Title: Urine proteome of BAC-LRRK2 G2019S transgenic rats versus wild-type rats

The rats carry a bacterial artificial chromosome with the human LRRK2 gene bearing G2019S. This is the most common pathogenic LRRK2 mutation in Parkinson's disease, and it increases the kinase's activity. Urine collected in metabolic cages was compared with urine from wild-type rats. LRRK2 regulates membrane trafficking and lysosomal function, and it is abundant in kidney.

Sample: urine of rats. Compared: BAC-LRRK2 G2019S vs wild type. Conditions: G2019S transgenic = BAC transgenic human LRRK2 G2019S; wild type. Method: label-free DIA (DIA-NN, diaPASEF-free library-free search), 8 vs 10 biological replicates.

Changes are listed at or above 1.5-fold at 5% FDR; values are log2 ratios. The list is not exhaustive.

Of 1902 proteins tested, 4 were higher and none lower in “G2019S transgenic” than in “wild type”.

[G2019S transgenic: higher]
Gm2a: +2.3, 8/8 agree; Pgc: +1.4, 8/8 agree; Fuca1: +1.0, 8/8 agree; Lman2: +0.9, 8/8 agree.

GM2 ganglioside activator and tissue alpha-L-fucosidase are lysosomal glycolipid- and glycan-degrading proteins. Their rise fits the lysosomal and glycosphingolipid changes reported in the urine of human G2019S carriers. Lman2 is a cargo receptor of the early secretory pathway.